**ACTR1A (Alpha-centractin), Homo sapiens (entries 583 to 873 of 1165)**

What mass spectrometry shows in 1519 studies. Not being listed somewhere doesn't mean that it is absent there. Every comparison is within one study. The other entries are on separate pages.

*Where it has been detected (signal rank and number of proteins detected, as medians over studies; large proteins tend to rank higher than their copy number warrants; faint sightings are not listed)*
gastric tumor tissue immune cells; no. 670 of 1600 (1 study)
AGS cells; no. 1200 of 5300 (3 studies, 810 to 1600)
HL-60 cells; no. 1100 of 4600 (6 studies, 580 to 2000)
H292 cells; no. 680 of 1700 (1 study)
MEG-01 cells; no. 1400 of 7300 (2 studies, 1200 to 1700)
amnion; no. 770 of 2100 (1 study)
pancreatic tumor epithelium; no. 940 of 3200 (1 study)
prostate; no. 840 of 2500 (4 studies, 370 to 1300)
ascending colon; no. 800 of 2300 (1 study)
monocytes; no. 900 of 2900 (4 studies, 600 to 1300)
HPAF-II cells; no. 1000 of 3800 (2 studies, 980 to 1100)
HFFF-TERT fibroblasts; no. 1400 of 6900 (2 studies, 480 to 2300)
LN-18 cells; no. 800 of 2300 (1 study)
WM-266-4 cells; no. 840 of 2500 (1 study)
NCI-H660 cells; no. 1700 of 9500 (1 study)
Flp-In T-REx 293 cells; no. 1600 of 8300 (1 study)
visceral adipose tissue; no. 810 of 2300 (3 studies, 480 to 1000)
HFFF-TERT fibroblasts (Homo sapiens with Vaccinia virus); no. 1400 of 6900 (2 studies, 540 to 2300)
renal proximal tubular epithelial cells (Homo sapiens with BK polyomavirus); no. 1500 of 7500 (1 study)
renal proximal tubular epithelial cells; no. 1500 of 7500 (1 study)
striatum; no. 500 of 840 (1 study)
LPS141 cells; no. 1400 of 6600 (1 study)
proximal tubular epithelial cells; no. 1400 of 6400 (1 study)
adrenal gland; no. 1400 of 6300 (3 studies, 820 to 2100)
type 1 skeletal muscle fibers; no. 750 of 1900 (1 study)
Huh7 cells (Homo sapiens with MERS coronavirus); no. 1400 of 6900 (1 study)
SQ20B cells; no. 980 of 3200 (1 study)
mural thrombus; no. 720 of 1700 (1 study)
HSMM-C3 cells; no. 1100 of 4100 (1 study)
AML cells; no. 1300 of 6000 (3 studies, 760 to 3200)
colorectal tumor; no. 1100 of 4000 (5 studies, 490 to 1300)
NUGC cells; no. 830 of 2200 (1 study)
A549-hACE2 cells (Homo sapiens with Severe acute respiratory syndrome coronavirus 2); no. 1400 of 6700 (1 study)
SK-MEL-28 cells; no. 1500 of 7000 (2 studies, 1300 to 1700)
C1R cells; no. 830 of 2200 (1 study)
MKN45 cells; no. 870 of 2400 (1 study)
thyroid; no. 780 of 1900 (3 studies, 180 to 1100)
ovarian clear cell carcinoma cells; no. 1400 of 6100 (1 study)
OCI-AML3 cells; no. 1100 of 4100 (3 studies, 1000 to 2000)
SU.86.86 cells; no. 1600 of 7900 (1 study)
WaGa cells (Homo sapiens with Merkel cell polyomavirus); no. 1100 of 4200 (1 study)
ACH-3P cells; no. 900 of 2600 (1 study)
HaCaT cells; no. 1300 of 5300 (6 studies, 730 to 2900)
AC16 cells (Homo sapiens with Severe acute respiratory syndrome coronavirus 2); no. 1200 of 4400 (1 study)
HepaRG cells; no. 840 of 2200 (3 studies, 720 to 1300)
colorectal cancer organoids; no. 1400 of 6200 (3 studies, 1100 to 3000)
OPM-2 cells; no. 1600 of 8100 (1 study)
pancreas; no. 1100 of 3600 (6 studies, 660 to 2600)
lung adenocarcinoma cells; no. 1500 of 7100 (2 studies, 1400 to 1700)
A549-hACE2 cells; no. 1500 of 6700 (1 study)
mammary gland; no. 550 of 950 (1 study)
EOL-1 cells; no. 1400 of 5900 (1 study)
NUGC-4 cells; no. 870 of 2300 (1 study)
A431 cells; no. 1400 of 6200 (4 studies, 860 to 2000)
astrocytes; no. 1100 of 4000 (3 studies, 490 to 1700)
HFFF2 cells; no. 1500 of 6700 (1 study)
H4 neuroglioma cells; no. 1100 of 3500 (1 study)
ovarian carcinoma; no. 1200 of 4400 (1 study)
epiretinal membrane; no. 620 of 1200 (1 study)
OE19 cells; no. 1000 of 3200 (1 study)
oral squamous cell carcinoma; no. 1200 of 4600 (1 study)
neuroepithelial stem cells; no. 1000 of 3200 (1 study)
LS174T cells; no. 1300 of 4700 (2 studies, 820 to 1700)
type 2 skeletal muscle fibers; no. 800 of 1900 (1 study)
liver; no. 1300 of 4700 (21 studies, middle half 1100 to 1500)
Caco-2 cells (Homo sapiens with Severe acute respiratory syndrome coronavirus 2); no. 1300 of 5100 (4 studies, 730 to 1500)
Capan-2 cells; no. 910 of 2400 (3 studies, 770 to 1400)
NB4 cells; no. 1300 of 4900 (2 studies, 850 to 1700)
Expi293F cells; no. 1100 of 3400 (1 study)
ventricular zone; no. 940 of 2600 (1 study)
imBMEP-A cells; no. 1100 of 3500 (1 study)
D283 Med cells; no. 1800 of 9600 (1 study)
HK-2 cells; no. 1300 of 4600 (2 studies, 1100 to 1400)
ocular surface; no. 750 of 1600 (1 study)
bile duct; no. 1300 of 4600 (1 study)
fibroblasts (Homo sapiens with human cytomegalovirus); no. 1500 of 6600 (1 study)
gingival epithelial cells; no. 630 of 1100 (1 study)
aortic smooth muscle cells; no. 1400 of 5300 (1 study)
NCI-H23 cells; no. 1400 of 5400 (2 studies, 920 to 1900)
THP-1 cells (Homo sapiens with Semliki Forest virus); no. 1300 of 4900 (1 study)
LM2 cells; no. 1600 of 7400 (1 study)
CD4+ T cells; no. 980 of 2700 (3 studies, 870 to 1500)
gastric cancer cell lines; no. 1600 of 7500 (1 study)
oral squamous cell carcinoma tissue; no. 780 of 1700 (1 study)
SiHa cells (Homo sapiens with Human papillomavirus type 16); no. 1200 of 3900 (1 study)
U937 cells; no. 1400 of 5400 (6 studies, 790 to 2700)
HLE-B3 cells; no. 1300 of 4600 (1 study)
liver spheroids; no. 1500 of 5900 (1 study)
RH36 cells; no. 1200 of 4300 (1 study)
SK-OV-3 cells; no. 1300 of 4800 (3 studies, 1300 to 3000)
heart; no. 1000 of 2800 (5 studies, 820 to 1100)
KM12L4a cells; no. 1400 of 5600 (1 study)
WM239A cells; no. 1600 of 7200 (1 study)
trophoblast stem cells; no. 1400 of 5200 (2 studies, 1000 to 1700)
lateral ganglionic eminence; no. 540 of 770 (1 study)
QH cells; no. 1100 of 3500 (1 study)
motor cortex; no. 1100 of 3000 (1 study)
PeTa cells; no. 1200 of 3700 (1 study)
HEK293T cells (Homo sapiens with Human immunodeficiency virus 1); no. 580 of 880 (1 study)
uterosacral ligament; no. 580 of 870 (1 study)
synovial membrane; no. 1600 of 7000 (1 study)
ChiPS4 cells; no. 1200 of 3900 (1 study)
H1688 cells; no. 910 of 2200 (1 study)
THP-1 cells (Homo sapiens with Mycobacterium marinum); no. 1100 of 3100 (1 study)
left atrial appendage; no. 920 of 2200 (1 study)
Burkitt lymphoma tumor; no. 1400 of 4900 (1 study)
osteosarcoma cells; no. 1700 of 7100 (1 study)
blood platelets; no. 870 of 1900 (3 studies, 460 to 900)
glomerulus; no. 850 of 1800 (5 studies, 520 to 2300)
VM-Cub-1 cells; no. 970 of 2400 (1 study)
cerebellar white matter; no. 590 of 890 (1 study)
SeAx cells; no. 1200 of 3500 (1 study)
lung alveoli; no. 830 of 1700 (1 study)
DAOY cells; no. 1600 of 5900 (2 studies, 530 to 2600)
placenta; no. 800 of 1600 (3 studies, 600 to 1000)
fibroblastic foci; no. 900 of 2000 (2 studies, 880 to 920)
mature scar; no. 760 of 1400 (1 study)
urothelial cells (Homo sapiens with BK polyomavirus); no. 1800 of 7500 (1 study)
OCI cells; no. 1100 of 2900 (1 study)
SK-MEL-2 cells; no. 1600 of 6600 (1 study)
Calu-3 cells; no. 1800 of 7400 (2 studies, 1400 to 2100)
air-liquid interface bronchial epithelial cultures (Homo sapiens with Rhinovirus C); no. 890 of 1900 (1 study)
iPSC-derived retinal pigment epithelium; no. 1800 of 7600 (1 study)
Huh7 cells (Homo sapiens with Zika virus); no. 870 of 1800 (1 study)
MDA-MB-436 cells; no. 830 of 1600 (1 study)
uterine fluid; no. 1000 of 2400 (1 study)
spleen; no. 1200 of 3200 (1 study)
iris; no. 1100 of 2800 (1 study)
intestinal organoid monolayers (Homo sapiens with microbial community); no. 1600 of 6300 (1 study)
UMRC-2 cells; no. 1000 of 2400 (1 study)
appendix; no. 930 of 2000 (1 study)
intestine; no. 1000 of 2400 (2 studies, 860 to 1200)
UT-7 cells; no. 1600 of 5900 (1 study)
lung airway cells; no. 800 of 1500 (1 study)
OKF6/TERT1 cells; no. 1300 of 4100 (1 study)
bone marrow; no. 1300 of 3800 (2 studies, 810 to 1800)
HSC-6 cells; no. 1200 of 3200 (1 study)
giant cell tumor of bone cells; no. 1800 of 7000 (1 study)
soleus muscle; no. 1400 of 4700 (2 studies, 960 to 1900)
lymph node perfusate; no. 810 of 1500 (1 study)
A549 cells (Homo sapiens with Simian adenovirus Y25 with Severe acute respiratory syndrome coronavirus 2); no. 1700 of 6400 (1 study)
LP-1 cells; no. 1900 of 8100 (1 study)
Kasumi-1 cells; no. 1400 of 4500 (3 studies, 1200 to 2600)
stem cell-derived islets; no. 1500 of 4700 (1 study)
SCC-25 cells; no. 1200 of 3300 (1 study)
KMS-34 cells; no. 1500 of 4700 (1 study)
Mono-Mac-6 cells; no. 1700 of 6000 (1 study)
follicular fluid; no. 670 of 980 (1 study)
outer annulus fibrosus; no. 840 of 1500 (1 study)
sputum; no. 1000 of 2200 (2 studies, 830 to 1200)
CuFi-5 cells; no. 1300 of 3700 (1 study)
H441 cells; no. 1900 of 7600 (3 studies, 1300 to 2800)
3D intestinal model (Homo sapiens with Entamoeba histolytica); no. 760 of 1200 (1 study)
HFF cells infected with parasites (Toxoplasma gondii with Homo sapiens); no. 1400 of 4000 (1 study)
hepatocyte spheroids; no. 1200 of 3200 (3 studies, 1200 to 1400)
pancreatic stroma; no. 1600 of 5300 (1 study)
SIG-M5 cells; no. 1700 of 5800 (1 study)
olfactory mucosa; no. 1300 of 3300 (1 study)
urothelial cells; no. 1900 of 7500 (1 study)
rectal cancer; no. 1400 of 4000 (1 study)
glioblastoma stem cells; no. 1200 of 2900 (2 studies)
U1 cells (Homo sapiens with Human immunodeficiency virus 1); no. 1800 of 6400 (1 study)
Caco-2 cells; no. 1500 of 4900 (6 studies, 610 to 2600)
MM6 cells; no. 1700 of 5900 (1 study)
ML-2 cells; no. 1700 of 5800 (1 study)
SW1990 cells; no. 1900 of 7000 (1 study)
surgical drain fluid; no. 920 of 1700 (1 study)
SK-BR-3 cells; no. 1700 of 5600 (3 studies, 1400 to 1800)
1411H cells; no. 1000 of 2100 (1 study)
LS180 cells; no. 2300 of 11000 (1 study)
PL-21 cells; no. 1700 of 5700 (1 study)
ileum; no. 1300 of 3500 (1 study)
SNU-423 cells; no. 1800 of 6600 (1 study)
CD4+CCR6+ T cells; no. 1600 of 5000 (1 study)
HBLAK cells; no. 1100 of 2400 (1 study)
meninges; no. 1200 of 2800 (2 studies, 670 to 1700)
HEL92.1.7 cells; no. 1700 of 5800 (1 study)
epithelium overlying fibroblastic foci; no. 1100 of 2500 (1 study)
duodenum; no. 830 of 1300 (2 studies, 770 to 900)
bone marrow leukemic blasts; no. 1100 of 2200 (1 study)
NCI-H292 cells; no. 1000 of 2000 (1 study)
NCH82 cells; no. 1200 of 2600 (1 study)
tumor-associated macrophages; no. 1600 of 4700 (2 studies, 520 to 2600)
SD-1 cells; no. 1700 of 5700 (1 study)
THP-1 cells; no. 1600 of 4800 (16 studies, middle half 1100 to 1900)
H1944 cells; no. 1200 of 2700 (1 study)
CHLA-266 cells; no. 1200 of 2700 (1 study)
pleura; no. 1700 of 5500 (1 study)
embryoid bodies; no. 2000 of 7200 (1 study)
prostate cancer organoids; no. 2000 of 7100 (1 study)
decidua; no. 1000 of 1900 (1 study)
hepatocytes; no. 1400 of 3500 (7 studies, 1300 to 1800)
peripheral blood leukocytes; no. 1500 of 4100 (1 study)
SET-2 cells; no. 1800 of 5900 (1 study)
OV231 cells; no. 2000 of 7200 (1 study)
prostate tumor xenograft; no. 920 of 1500 (1 study)
ME-1 cells; no. 1800 of 5800 (1 study)
honeycomb cyst airway; no. 1400 of 3500 (1 study)
Huh7 cells (Homo sapiens with SARS coronavirus); no. 1900 of 6500 (1 study)
Huh7 cells (Homo sapiens with Dengue virus); no. 1000 of 1800 (1 study)
intermediate monocytes; no. 1500 of 4100 (1 study)
A-498 cells; no. 1800 of 5300 (2 studies, 830 to 2700)
MD55A3 cells; no. 2100 of 7700 (1 study)
OCI-Ly1 cells; no. 2200 of 7900 (1 study)
BxPC-3 cells; no. 1400 of 3300 (3 studies, 820 to 1400)
OCI-AML5 cells; no. 1900 of 5900 (1 study)
cultured adipocytes; no. 1900 of 6000 (1 study)
PC-3 and PC-3M cells; no. 1300 of 2600 (1 study)
umbilical cord blood; no. 1200 of 2200 (1 study)
cancer cell lines; no. 2100 of 6900 (2 studies, 1800 to 2300)
vertebra bone marrow; no. 1800 of 5400 (1 study)
RS4;11 cells; no. 1900 of 5800 (1 study)
BeWo b30 cells; no. 1600 of 4000 (1 study)
intracellular in epithelial cells (Pseudomonas aeruginosa with Homo sapiens); no. 1700 of 4200 (1 study)
451Lu cells; no. 1600 of 4000 (1 study)
KG-1a cells; no. 2000 of 6000 (1 study)
Huh7 cells (Homo sapiens with Poliovirus); no. 1100 of 1800 (1 study)
cervical squamous cell carcinoma cells; no. 2000 of 6300 (1 study)
iPSC-derived neuronal cells; no. 2300 of 7600 (1 study)
differentiated neurons; no. 1500 of 3200 (1 study)
naive pluripotent stem cells; no. 1700 of 4300 (1 study)
CHP-212 cells; no. 1100 of 1900 (1 study)
SiHa cells; no. 990 of 1400 (1 study)
amniotic fluid cells; no. 1400 of 2700 (1 study)
hepatic progenitor cells; no. 1500 of 3400 (1 study)
kidney tubulointerstitium; no. 2200 of 6800 (1 study)
OCI-AML2 cells; no. 1900 of 5200 (2 studies)
metastatic tumor; no. 1200 of 2100 (1 study)
RC-K8 cells; no. 2400 of 7800 (1 study)
SNU-C5 cells (Homo sapiens with Escherichia coli); no. 2600 of 9100 (1 study)
SKM-1 cells; no. 2100 of 6000 (1 study)
exocrine pancreas parenchyma; no. 1400 of 2500 (1 study)
NCI-H929 cells; no. 2500 of 8500 (1 study)
oocytes; no. 1200 of 1900 (1 study)
RPMI-8226 cells; no. 2200 of 6200 (2 studies, 1800 to 2500)
LM3 cells; no. 2000 of 5300 (1 study)
metastatic pancreatic ductal adenocarcinoma tumor; no. 2300 of 7000 (1 study)
SW480 and SW620 cells; no. 1700 of 3700 (1 study)
1BR3-hTERT cells; no. 2400 of 7400 (1 study)
astrocytes (Homo sapiens with Severe acute respiratory syndrome coronavirus 2); no. 2100 of 5600 (1 study)
KG-1 cells; no. 2200 of 6000 (1 study)
pelvis; no. 2000 of 5400 (1 study)
bile; no. 1300 of 2000 (2 studies, 1200 to 1300)
KM12 cells; no. 2100 of 5500 (2 studies, 1800 to 2300)
pericytes; no. 2300 of 6500 (1 study)
VL-17A cells; no. 2200 of 6100 (1 study)
NCI-H1568 cells; no. 2400 of 7200 (1 study)
TEX cells; no. 2400 of 6800 (1 study)
EA.hy926 cells; no. 2600 of 7900 (2 studies, 680 to 4400)
nasal epithelium ALI culture (Homo sapiens with Severe acute respiratory syndrome coronavirus 2); no. 1900 of 4300 (1 study)
JHOC-5 cells; no. 2400 of 6900 (2 studies, 1600 to 3300)
small airway; no. 1500 of 2600 (1 study)
astrocytes (Homo sapiens with Human immunodeficiency virus 1 with Severe acute respiratory syndrome coronavirus 2); no. 2200 of 5600 (1 study)
PLB-985 cells; no. 2300 of 5900 (1 study)
SNU-C5 cells; no. 2600 of 8000 (1 study)
HFFF-TERT fibroblasts (Homo sapiens with Human betaherpesvirus 5); no. 2500 of 7000 (2 studies, 1800 to 3200)
nasal epithelium ALI culture; no. 2000 of 4300 (1 study)
RERF-LC-KJ cells; no. 1700 of 3300 (1 study)
skin tumor; no. 2400 of 6500 (1 study)
N/TERT-1 keratinocytes; no. 2500 of 6900 (1 study)
VCaP cells; no. 2700 of 7100 (1 study)
hepatocyte-like cells; no. 1800 of 3300 (1 study)
pericytes (Homo sapiens with Human immunodeficiency virus 1 with Severe acute respiratory syndrome coronavirus 2); no. 2600 of 6500 (1 study)
low-grade serous ovarian cancer cells; no. 1900 of 3400 (1 study)
OVSAHO cells; no. 2300 of 5000 (1 study)
MCF7 and T47D cells; no. 2800 of 7400 (1 study)
KBM-7 cells; no. 2900 of 7500 (1 study)
pericytes (Homo sapiens with Severe acute respiratory syndrome coronavirus 2); no. 2700 of 6500 (1 study)
NIH:OVCAR-3 cells; no. 2400 of 4900 (1 study)
ES-2 cells; no. 2400 of 4800 (1 study)
HaCaT cells (Homo sapiens with Human alphaherpesvirus 1); no. 2900 of 6600 (1 study)
limbal epithelial stem cells; no. 2300 of 4100 (1 study)
JJN-3 cells; no. 3300 of 8400 (1 study)
melanoma tumor; no. 1900 of 2700 (1 study)
KURAMOCHI cells; no. 2600 of 5100 (1 study)
vertebra; no. 2800 of 5700 (1 study)
HCT-15 cells; no. 2900 of 5900 (2 studies, 2000 to 3800)
ABC-1 cells; no. 2200 of 3300 (1 study)
OMM2.3 cells; no. 2200 of 3300 (1 study)
CaOV3 cells; no. 2800 of 5000 (1 study)
PEO1 cells; no. 3100 of 6300 (1 study)
Hep3B2.1-7 cells; no. 3200 of 6600 (1 study)
IGROV1 cells; no. 2900 of 5200 (1 study)
skull; no. 2700 of 4200 (2 studies, 2200 to 3100)
fibroblasts (Homo sapiens with Human betaherpesvirus 5); no. 3700 of 6900 (1 study)
kidney tubules; no. 3200 of 5000 (1 study)
mammary xenograft tumor (Homo sapiens with Mus musculus); no. 5000 of 8100 (1 study)

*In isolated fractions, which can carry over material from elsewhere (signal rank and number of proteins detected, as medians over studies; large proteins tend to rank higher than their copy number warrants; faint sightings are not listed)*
brain white matter, myelin; no. 200 of 4600 (1 study)
middle frontal gyrus, membranes; no. 120 of 1700 (1 study)
breast adipose tissue, extracellular vesicles; no. 150 of 2300 (1 study)
cerebral cortex, synaptosomes; no. 95 of 840 (1 study)